Title: KCTD2 BTB/POZ domain-containing protein KCTD2 in Homo sapiens

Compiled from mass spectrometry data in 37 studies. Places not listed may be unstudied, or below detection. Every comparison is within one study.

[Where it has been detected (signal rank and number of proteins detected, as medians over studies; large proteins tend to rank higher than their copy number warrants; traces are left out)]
- germinal vesicle oocytes | #3000 of 6000 (1 study)
- induced pluripotent stem cells | #4400 of 7000 (2 studies, 4000 to 4700)
- Ramos cells | #4400 of 6800 (1 study)
- MIA PaCa-2 cells | #5600 of 8600 (1 study)
- HEK293T cells | #5700 of 8600 (3 studies, 5600 to 6500)
- prefrontal cortex | #5700 of 8500 (1 study)

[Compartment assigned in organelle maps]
- cytosol, including cytoskeleton | HCC827 cells
- endoplasmic reticulum | HEK293 cells

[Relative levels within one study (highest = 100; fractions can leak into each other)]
- LCC2 cells 100, BT-549 cells 71, HCC1954 cells 63, HCC1569 cells 54, down to MCF7 cells 38
- MDA-MB-157 cells 100, T47D cells 62, CAL-51 cells 55, HCC1419 cells 45, down to BT-20 cells 27
- ALL-SIL cells 100, MOLT-4 cells 91, Kasumi-2 cells 88, Jurkat cells 85, down to MOLT-16 cells 27

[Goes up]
- human A549 cells; NS1 G184R vs NS1 G184 virus (dsRNA-binding mutant, F103/M106 background): quantified only in dsRBD mutant FM G184R (n=6)
- human Calu-3 cells; SARS-CoV-2 infection (24 h) vs mock: 1.3x (n=3)
- cultured human cells; STM METTL3 inhibitor vs DMSO: 1.3x (n=4)
- human HCT116 cells with auxin-inducible degron-tagged UPF1; auxin-induced UPF1 depletion (12 h) vs DMSO: 1.6x (n=3)
- human HEK293T cells; MLN4924 (2 µM, 6 h) vs DMSO: quantified only in MLN4924 6 h (n=3)
- human HEK293T cells; MLN4924 (2 µM, 24 h) vs DMSO: quantified only in MLN4924 24 h (n=3)
- human KOLF2.1J iPSCs differentiated into neurons in culture; day 28 of neuronal differentiation vs undifferentiated iPSCs: 1.5x (n=5)
- human SU-DHL-6 diffuse large B cell lymphoma cells; DOT1L inhibitor plus EZH2 inhibitor vs DMSO: 1.6x (n=4)

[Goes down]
- human HMC3 microglial cells; narciclasine (24 h) vs DMSO: quantified only in DMSO control (n=3)
- induced hepatocytes differentiated from human iPSCs in culture vs human induced pluripotent stem cells; induced hepatocytes vs iPSCs, both control: 3.3x (n=5)
- human induced pluripotent stem cells 201B7 vs human dermal fibroblasts HDF1388 in culture; iPSC 201B7 vs parental dermal fibroblasts: 2.7x (n=3)
- human iPSC-derived cardiomyocytes; day 60 vs day 5 of maturation, cTnC D65A mutant: 5.2x (n=3)
- human Ff-I01 iPSCs differentiated into hepatocyte-like cells in 2D culture; day 4 of differentiation vs day 0 iPSCs: 1.9x (n=2)
- human Ff-I01 iPSCs differentiated into hepatocyte-like cells in 2D culture; day 7 of differentiation vs day 0 iPSCs: 1.8x (n=3)
- human Ff-I01 iPSCs differentiated into hepatocyte-like cells in 2D culture; day 9 of differentiation vs day 0 iPSCs: 1.9x (n=3)
- human Ff-I01 iPSCs differentiated into hepatocyte-like cells in 2D culture; day 11 of differentiation vs day 0 iPSCs: 1.9x (n=3); this study has 2 more such comparisons
- human MDA-MB-231 breast cancer cells; WEHI-092 (6 h) vs DMSO: 2.5x (n=5)
- human MEG-01 megakaryoblastic cells; wild-type FLI1 overexpression vs empty vector: 1.7x (n=4)
- human NCI-H1944 lung adenocarcinoma cells; IFN-γ (24 h) vs no IFN-γ, both with PTP4A1 siRNA: 1.4x (n=3)
- human NCI-H1944 lung adenocarcinoma cells; IFN-γ (48 h) vs no IFN-γ, both with PTP4A1 siRNA: 1.4x (n=3)
- human NCI-H660 cells; compound T (48 h) vs DMSO: quantified only in H660 DMSO (n=3)
- human pancreatic ductal adenocarcinoma cells; JWJ-01-306 (5 days) vs DMSO: 2.2x (n=3)
- human PC3 cells; compound T (48 h) vs DMSO: 2.3x (n=3)
- human naive pluripotent stem cells differentiated in 2D culture toward trophectoderm; 2% DMSO vs N2B27 medium without DMSO: 1.6x
- human U251 glioblastoma cells under continuous temozolomide treatment; temozolomide for 6 days vs untreated: 1.8x (n=5)

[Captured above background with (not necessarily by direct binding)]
- GFP-Trap pull-downs from human HEK293 cells overexpressing EGFP-tagged constructs; EGFP-MAST1 truncation mast116 pull-down vs EGFP alone: quantified only in MAST1 trunc 116 (n=3)
- GFP-Trap pull-downs from human HEK293 cells overexpressing EGFP-tagged constructs; EGFP-MAST1 truncation mast168 pull-down vs EGFP alone: quantified only in MAST1 trunc 168 (n=3)
- pull-downs with recombinant K57A-Rlig1 from lysates of human HEK293 Rlig1-knockout cells vs pull-downs with beads alone from lysates of human HEK293 Rlig1-knockout cells; K57A-Rlig1 pull-down vs bead control, unstressed cells: 3.9x (n=3)
- pull-downs with recombinant AMP-Rlig1 from lysates of human HEK293 Rlig1-knockout cells vs pull-downs with beads alone from lysates of human HEK293 Rlig1-knockout cells; AMP-Rlig1 pull-down vs bead control, menadione-treated cells: 7.5x (n=3)
- pull-downs with recombinant K57A-Rlig1 from lysates of human HEK293 Rlig1-knockout cells vs pull-downs with beads alone from lysates of human HEK293 Rlig1-knockout cells; K57A-Rlig1 pull-down vs bead control, menadione-treated cells: 5.9x (n=3)

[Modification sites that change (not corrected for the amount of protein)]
- S33 phosphorylation (Q14681): human A549 cells; HBSS starvation (1 h) vs fed DMEM: 1.7x lower (n=6)
- S33 phosphorylation (Q14681): human BL-2 Burkitt lymphoma cells; 30 min anti-IgM stimulation vs unstimulated, both with DMSO solvent: 1.5x higher (n=2)
- S33 phosphorylation (Q14681): human NCI-H358 lung cancer cells; MRTX1257 (72 h) vs DMSO: 1.4x higher (n=4)
- S33 phosphorylation (Q14681): human ML-1 cells; 10% serum (10 min) vs untreated: 3.7x lower (n=4)